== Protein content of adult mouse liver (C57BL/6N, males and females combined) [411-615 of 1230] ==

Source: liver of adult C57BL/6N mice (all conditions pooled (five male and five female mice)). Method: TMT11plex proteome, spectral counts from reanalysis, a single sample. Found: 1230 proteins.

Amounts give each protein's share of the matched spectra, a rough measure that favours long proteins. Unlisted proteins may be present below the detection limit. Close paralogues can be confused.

* Psma1 – Proteasome subunit alpha type-1 [Q9R1P4]: 0.076%
* Gcat – 2-amino-3-ketobutyrate coenzyme A ligase, mitochondrial [O88986]: 0.076%
* Sephs2 – Selenide, water dikinase 2 [P97364]: 0.076%
* Pdha1 – Pyruvate dehydrogenase E1 component subunit alpha, somatic form, mitochondrial [P35486]: 0.076%
* Gstm2 – Glutathione S-transferase Mu 2 [P15626]: 0.076%
* Psmc5 – 26S proteasome regulatory subunit 8 [P62196]: 0.076%
* Ppib – Peptidyl-prolyl cis-trans isomerase B [P24369]: 0.07%
* Pdhb – Pyruvate dehydrogenase E1 component subunit beta, mitochondrial [Q9D051]: 0.07%
* Fech – Ferrochelatase, mitochondrial [P22315]: 0.07%
* Cct7 – T-complex protein 1 subunit eta [P80313]: 0.07%
* Aspdh – Aspartate dehydrogenase domain-containing protein [Q9DCQ2]: 0.07%
* Wdr1 – WD repeat-containing protein 1 [O88342]: 0.07%
* Eef1d – Elongation factor 1-delta [P57776]: 0.07%
* Rab1a – Ras-related protein Rab-1A [P62821]: 0.07%
* Atp2a2 – Sarcoplasmic/endoplasmic reticulum calcium ATPase 2 [O55143]: 0.07%
* Aldh5a1 – Succinate-semialdehyde dehydrogenase, mitochondrial [Q8BWF0]: 0.07%
* Pa2g4 – Proliferation-associated protein 2G4 [P50580]: 0.07%
* H6pd – GDH/6PGL endoplasmic bifunctional protein [Q8CFX1]: 0.07%
* Slc25a20 – Mitochondrial carnitine/acylcarnitine carrier protein [Q9Z2Z6]: 0.07%
* Eif4g1 – Eukaryotic translation initiation factor 4 gamma 1 [Q6NZJ6]: 0.07%
* Suox – Sulfite oxidase, mitochondrial [Q8R086]: 0.07%
* Slco1b2 – Solute carrier organic anion transporter family member 1B2 [Q9JJL3]: 0.07%
* Keg1 – Glycine N-acyltransferase-like protein Keg1 [Q9DCY0]: 0.07%
* Lta4h – Leukotriene A-4 hydrolase [P24527]: 0.07%
* Isoc2a – Isochorismatase domain-containing protein 2A [P85094]: 0.07%
* Atp5pd – ATP synthase peripheral stalk subunit d, mitochondrial [Q9DCX2]: 0.07%
* Ldhd – Probable D-lactate dehydrogenase, mitochondrial [Q7TNG8]: 0.07%
* Rpl5 – Large ribosomal subunit protein uL18 [P47962]: 0.07%
* Cox5b – Cytochrome c oxidase subunit 5B, mitochondrial [P19536]: 0.07%
* Hsd17b13 – 17-beta-hydroxysteroid dehydrogenase 13 [Q8VCR2]: 0.07%
* Apoe – Apolipoprotein E [P08226]: 0.07%
* Pebp1 – Phosphatidylethanolamine-binding protein 1 [P70296]: 0.07%
* Cand1 – Cullin-associated NEDD8-dissociated protein 1 [Q6ZQ38]: 0.07%
* Msra – Mitochondrial peptide methionine sulfoxide reductase [Q9D6Y7]: 0.07%
* Cyp2d22 – Cytochrome P450 [Q91W87]: 0.07%
* Decr2 – Peroxisomal 2,4-dienoyl-CoA reductase [(3E)-enoyl-CoA-producing] [Q9WV68]: 0.07%
* Psmd2 – 26S proteasome non-ATPase regulatory subunit 2 [Q8VDM4]: 0.07%
* Gk – Glycerol kinase [Q64516]: 0.07%
* Coasy – Bifunctional coenzyme A synthase [Q9DBL7]: 0.07%
* Tcp1 – T-complex protein 1 subunit alpha [P11983]: 0.07%
* Nipsnap1 – Protein NipSnap homolog 1 [O55125]: 0.07%
* Rps8 – Small ribosomal subunit protein eS8 [P62242]: 0.07%
* Sod2 – Superoxide dismutase [Mn], mitochondrial [P09671]: 0.07%
* Sec14l4 – SEC14-like protein 4 [Q8R0F9]: 0.07%
* Txn – Thioredoxin [P10639]: 0.07%
* Kynu – Kynureninase [Q9CXF0]: 0.07%
* Hint1 – Adenosine 5'-monophosphoramidase HINT1 [P70349]: 0.07%
* Prdx3 – Thioredoxin-dependent peroxide reductase, mitochondrial [P20108]: 0.065%
* Anxa7 – Annexin A7 [Q07076]: 0.065%
* Copg1 – Coatomer subunit gamma-1 [Q9QZE5]: 0.065%
* Psmc3 – 26S proteasome regulatory subunit 6A [O88685]: 0.065%
* Rps10 – Small ribosomal subunit protein eS10 [P63325]: 0.065%
* Cyp2c37 – Cytochrome P450 2C37 [P56654]: 0.065%
* Amacr – Alpha-methylacyl-CoA racemase [O09174]: 0.065%
* Stard10 – START domain-containing protein 10 [Q9JMD3]: 0.065%
* Qprt – Nicotinate-nucleotide pyrophosphorylase [carboxylating] [Q91X91]: 0.065%
* Agmat – Guanidino acid hydrolase, mitochondrial [A2AS89]: 0.065%
* Rnh1 – Ribonuclease inhibitor [Q91VI7]: 0.065%
* Cap1 – Adenylyl cyclase-associated protein 1 [P40124]: 0.065%
* Cmbl – Carboxymethylenebutenolidase homolog [Q8R1G2]: 0.065%
* Dhrs1 – Dehydrogenase/reductase SDR family member 1 [Q99L04]: 0.065%
* Oplah – 5-oxoprolinase [Q8K010]: 0.065%
* Pecr – Peroxisomal trans-2-enoyl-CoA reductase [Q99MZ7]: 0.065%
* Gatd3 – Glutamine amidotransferase-like class 1 domain-containing protein 3, mitochondrial [Q9D172]: 0.065%
* Arf1 – ADP-ribosylation factor 1 [P84078]: 0.065%
* Rpl9 – Large ribosomal subunit protein uL6 [P51410]: 0.065%
* Ndufs3 – NADH dehydrogenase [ubiquinone] iron-sulfur protein 3, mitochondrial [Q9DCT2]: 0.065%
* Cyp2c23 – Cytochrome P450 2C44 [E9Q5K4]: 0.065%
* Cyp2j5 – Cytochrome P450 2J5 [O54749]: 0.06%
* Ces2e – Pyrethroid hydrolase Ces2e [Q8BK48]: 0.06%
* Echdc1 – Ethylmalonyl-CoA decarboxylase [Q9D9V3]: 0.06%
* Ddt – D-dopachrome decarboxylase [O35215]: 0.06%
* Kpnb1 – Importin subunit beta-1 [P70168]: 0.06%
* Ctsd – Cathepsin D [P18242]: 0.06%
* Rps7 – Small ribosomal subunit protein eS7 [P62082]: 0.06%
* Ppp2r1a – Serine/threonine-protein phosphatase 2A 65 kDa regulatory subunit A alpha isoform [Q76MZ3]: 0.06%
* Dhtkd1 – 2-oxoadipate dehydrogenase complex component E1 [A2ATU0]: 0.06%
* Xdh – Xanthine dehydrogenase/oxidase [Q00519]: 0.06%
* Dhrs4 – Dehydrogenase/reductase SDR family member 4 [Q99LB2]: 0.06%
* Cryab – Alpha-crystallin B chain [P23927]: 0.06%
* Fkbp4 – Peptidyl-prolyl cis-trans isomerase FKBP4 [P30416]: 0.06%
* Lrrc59 – Leucine-rich repeat-containing protein 59 [Q922Q8]: 0.06%
* Actr3 – Actin-related protein 3 [Q99JY9]: 0.06%
* Cyb5a – Cytochrome b5 [P56395]: 0.06%
* Nherf1 – Na(+)/H(+) exchange regulatory cofactor NHE-RF1 [P70441]: 0.06%
* Calm1 – Calmodulin-1 [P0DP26]: 0.06%
* Mpc2 – Mitochondrial pyruvate carrier 2 [Q9D023]: 0.06%
* Rps19 – Small ribosomal subunit protein eS19 [Q9CZX8]: 0.06%
* Lactb2 – Endoribonuclease LACTB2 [Q99KR3]: 0.06%
* Rars1 – Arginine--tRNA ligase, cytoplasmic [Q9D0I9]: 0.06%
* Pgrmc1 – Membrane-associated progesterone receptor component 1 [O55022]: 0.06%
* Rpl18a – Large ribosomal subunit protein eL20 [P62717]: 0.06%
* Nqo2 – Ribosyldihydronicotinamide dehydrogenase [quinone] [Q9JI75]: 0.06%
* Iah1 – Isoamyl acetate-hydrolyzing esterase 1 homolog [Q9DB29]: 0.06%
* Lman1 – Protein ERGIC-53 [Q9D0F3]: 0.06%
* Serpina1d – Alpha-1-antitrypsin 1-4 [Q00897]: 0.06%
* Dnpep – Aspartyl aminopeptidase [Q9Z2W0]: 0.06%
* Ptbp1 – Polypyrimidine tract-binding protein 1 [P17225]: 0.06%
* Hnrnpf – Heterogeneous nuclear ribonucleoprotein F [Q9Z2X1]: 0.06%
* Rps16 – Small ribosomal subunit protein uS9 [P14131]: 0.06%
* Lypla1 – Acyl-protein thioesterase 1 [P97823]: 0.06%
* Cox5a – Cytochrome c oxidase subunit 5A, mitochondrial [P12787]: 0.06%
* Serpina3k – Serine protease inhibitor A3K [P07759]: 0.06%
* Rpl10a – Large ribosomal subunit protein uL1 [P53026]: 0.06%
* Ctsb – Cathepsin B [P10605]: 0.055%
* Rpl17 – Large ribosomal subunit protein uL22 [Q9CPR4]: 0.055%
* Cox6b1 – Cytochrome c oxidase subunit 6B1 [P56391]: 0.055%
* Entpd5 – Ectonucleoside triphosphate diphosphohydrolase 5 [Q9WUZ9]: 0.055%
* Cyp4a14 – Cytochrome P450 4A14 [O35728]: 0.055%
* Sfxn1 – Sideroflexin-1 [Q99JR1]: 0.055%
* Rpl15 – Large ribosomal subunit protein eL15 [Q9CZM2]: 0.055%
* Nudt7 – Peroxisomal coenzyme A diphosphatase NUDT7 [Q99P30]: 0.055%
* Pbld1 – Phenazine biosynthesis-like domain-containing protein 1 [Q9DCG6]: 0.055%
* Atp5me – ATP synthase F(0) complex subunit e, mitochondrial [Q06185]: 0.055%
* Psma4 – Proteasome subunit alpha type-4 [Q9R1P0]: 0.055%
* Eif5a – Eukaryotic translation initiation factor 5A-1 [P63242]: 0.055%
* Galm – Galactose mutarotase [Q8K157]: 0.055%
* Rps11 – Small ribosomal subunit protein uS17 [P62281]: 0.055%
* Tecr – Very-long-chain enoyl-CoA reductase [Q9CY27]: 0.055%
* Psmc1 – 26S proteasome regulatory subunit 4 [P62192]: 0.055%
* Rpl19 – Large ribosomal subunit protein eL19 [P84099]: 0.055%
* Atl3 – Atlastin-3 [Q91YH5]: 0.055%
* Vars1 – Valine--tRNA ligase [Q9Z1Q9]: 0.055%
* Rps13 – Small ribosomal subunit protein uS15 [P62301]: 0.055%
* Psma2 – Proteasome subunit alpha type-2 [P49722]: 0.055%
* Ptgr3 – Prostaglandin reductase-3 [Q8BGC4]: 0.055%
* Psap – Prosaposin [Q61207]: 0.055%
* Nit1 – Deaminated glutathione amidase [Q8VDK1]: 0.055%
* Rpl10 – Large ribosomal subunit protein uL16 [Q6ZWV3]: 0.055%
* Pgd – 6-phosphogluconate dehydrogenase, decarboxylating [Q9DCD0]: 0.055%
* Fga – Fibrinogen alpha chain [E9PV24]: 0.055%
* Ckb – Creatine kinase B-type [Q04447]: 0.055%
* Eif4b – Eukaryotic translation initiation factor 4B [Q8BGD9]: 0.055%
* Dync1h1 – Cytoplasmic dynein 1 heavy chain 1 [Q9JHU4]: 0.055%
* Copb1 – Coatomer subunit beta [Q9JIF7]: 0.055%
* Ap1b1 – AP-1 complex subunit beta-1 [O35643]: 0.055%
* Acad10 – Acyl-CoA dehydrogenase family member 10 [Q8K370]: 0.055%
* Tgm2 – Protein-glutamine gamma-glutamyltransferase 2 [P21981]: 0.055%
* Fggy – FGGY carbohydrate kinase domain-containing protein [A2AJL3]: 0.055%
* Uqcrb – Cytochrome b-c1 complex subunit 7 [Q9D855]: 0.055%
* Syncrip – Heterogeneous nuclear ribonucleoprotein Q [Q7TMK9]: 0.055%
* St13 – Hsc70-interacting protein [Q99L47]: 0.055%
* Acot1 – Acyl-coenzyme A thioesterase 1 [O55137]: 0.055%
* Ces1c – Carboxylesterase 1C [P23953]: 0.055%
* Paics – Bifunctional phosphoribosylaminoimidazole carboxylase/phosphoribosylaminoimidazole succinocarboxamide synthetase [Q9DCL9]: 0.055%
* Cyc1 – Cytochrome c1, heme protein, mitochondrial [Q9D0M3]: 0.055%
* Dlst – Dihydrolipoyllysine-residue succinyltransferase component of 2-oxoglutarate dehydrogenase complex, mitochondrial [Q9D2G2]: 0.055%
* Slc25a11 – Mitochondrial 2-oxoglutarate/malate carrier protein [Q9CR62]: 0.055%
* Anxa4 – Annexin A4 [P97429]: 0.055%
* Ethe1 – Persulfide dioxygenase ETHE1, mitochondrial [Q9DCM0]: 0.055%
* Vwa8 – von Willebrand factor A domain-containing protein 8 [Q8CC88]: 0.055%
* Anxa2 – Annexin A2 [P07356]: 0.055%
* Psma7 – Proteasome subunit alpha type-7 [Q9Z2U0]: 0.055%
* Psmd13 – 26S proteasome non-ATPase regulatory subunit 13 [Q9WVJ2]: 0.05%
* Ndufs2 – NADH dehydrogenase [ubiquinone] iron-sulfur protein 2, mitochondrial [Q91WD5]: 0.05%
* Hoga1 – 4-hydroxy-2-oxoglutarate aldolase, mitochondrial [Q9DCU9]: 0.05%
* Prkcsh – Glucosidase 2 subunit beta [O08795]: 0.05%
* Glod4 – Glyoxalase domain-containing protein 4 [Q9CPV4]: 0.05%
* Rab14 – Ras-related protein Rab-14 [Q91V41]: 0.05%
* Mup3 – Major urinary protein 3 [P04939]: 0.05%
* Naprt – Nicotinate phosphoribosyltransferase [Q8CC86]: 0.05%
* Mpc1 – Mitochondrial pyruvate carrier 1 [P63030]: 0.05%
* Pdxk – Pyridoxal kinase [Q8K183]: 0.05%
* Psma6 – Proteasome subunit alpha type-6 [Q9QUM9]: 0.05%
* Cyp4f14 – Leukotriene-B4 omega-hydroxylase 3 [Q9EP75]: 0.05%
* Ndufa8 – NADH dehydrogenase [ubiquinone] 1 alpha subcomplex subunit 8 [Q9DCJ5]: 0.05%
* Pcyt2 – Ethanolamine-phosphate cytidylyltransferase [Q922E4]: 0.05%
* Stt3a – Dolichyl-diphosphooligosaccharide--protein glycosyltransferase subunit STT3A [P46978]: 0.05%
* Psmd11 – 26S proteasome non-ATPase regulatory subunit 11 [Q8BG32]: 0.05%
* Eef1b – Elongation factor 1-beta [O70251]: 0.05%
* Crygs – Gamma-crystallin S [O35486]: 0.05%
* Rpl30 – Large ribosomal subunit protein eL30 [P62889]: 0.05%
* Cox6c – Cytochrome c oxidase subunit 6C [Q9CPQ1]: 0.05%
* Opa1 – Dynamin-like GTPase OPA1, mitochondrial [P58281]: 0.05%
* Atp11c – Phospholipid-transporting ATPase 11C [Q9QZW0]: 0.05%
* Hsd17b2 – Estradiol 17-beta-dehydrogenase 2 [P51658]: 0.05%
* Rps23 – Small ribosomal subunit protein uS12 [P62267]: 0.05%
* Nadk2 – NAD kinase 2, mitochondrial [Q8C5H8]: 0.05%
* Ehd1 – EH domain-containing protein 1 [Q9WVK4]: 0.05%
* Gamt – Guanidinoacetate N-methyltransferase [O35969]: 0.05%
* Cyp2d10 – Cytochrome P450 2D10 [P24456]: 0.05%
* Rpl24 – Large ribosomal subunit protein eL24 [Q8BP67]: 0.05%
* Psmd1 – 26S proteasome non-ATPase regulatory subunit 1 [Q3TXS7]: 0.05%
* Ddost – Dolichyl-diphosphooligosaccharide--protein glycosyltransferase 48 kDa subunit [O54734]: 0.05%
* Coq9 – Ubiquinone biosynthesis protein COQ9, mitochondrial [Q8K1Z0]: 0.05%
* Rpl32 – Large ribosomal subunit protein eL32 [P62911]: 0.05%
* Idi1 – Isopentenyl-diphosphate Delta-isomerase 1 [P58044]: 0.05%
* Prodh2 – Hydroxyproline dehydrogenase [Q8VCZ9]: 0.05%
* Ugt1a6 – UDP-glucuronosyltransferase 1A6 [Q64435]: 0.05%
* Serbp1 – SERPINE1 mRNA-binding protein 1 [Q9CY58]: 0.05%
* Mtch2 – Mitochondrial carrier homolog 2 [Q791V5]: 0.05%
* Cpox – Oxygen-dependent coproporphyrinogen-III oxidase, mitochondrial [P36552]: 0.05%
* Rpl12 – Large ribosomal subunit protein uL11 [P35979]: 0.05%
* Npm1 – Nucleophosmin [Q61937]: 0.05%
* Gss – Glutathione synthetase [P51855]: 0.05%
* Rpl35a – Large ribosomal subunit protein eL33 [O55142]: 0.05%
* Adhfe1 – Hydroxyacid-oxoacid transhydrogenase, mitochondrial [Q8R0N6]: 0.05%
* Rps9 – Small ribosomal subunit protein uS4 [Q6ZWN5]: 0.05%
* Atp5f1d – ATP synthase F(1) complex subunit delta, mitochondrial [Q9D3D9]: 0.05%
* Acad8 – Isobutyryl-CoA dehydrogenase, mitochondrial [Q9D7B6]: 0.05%
* Anp32a – Acidic leucine-rich nuclear phosphoprotein 32 family member A [O35381]: 0.05%
* Slc25a10 – Mitochondrial dicarboxylate carrier [Q9QZD8]: 0.05%
* Rps18 – Small ribosomal subunit protein uS13 [P62270]: 0.05%
* Ywhag – 14-3-3 protein gamma [P61982]: 0.05%
* Mvp – Major vault protein [Q9EQK5]: 0.05%